## Nucleoredoxin (NXN), Sus scrofa

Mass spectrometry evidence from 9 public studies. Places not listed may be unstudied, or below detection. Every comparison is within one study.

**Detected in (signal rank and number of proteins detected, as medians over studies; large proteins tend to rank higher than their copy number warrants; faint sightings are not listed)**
anterior pituitary cells — no. 1300 of 6400 (1 study)
pancreatic ductal organoids — no. 1700 of 8300 (1 study)
skeletal muscle — no. 1300 of 3000 (1 study)
longissimus dorsi muscle — no. 1700 of 5100 (1 study)
artery — no. 1200 of 2100 (1 study)
lung — no. 3000 of 6100 (1 study)
endometrium — no. 3000 of 5100 (1 study)
lung — no. 3200 of 4600 (1 study)
caudate nucleus — no. 3400 of 5100 (1 study)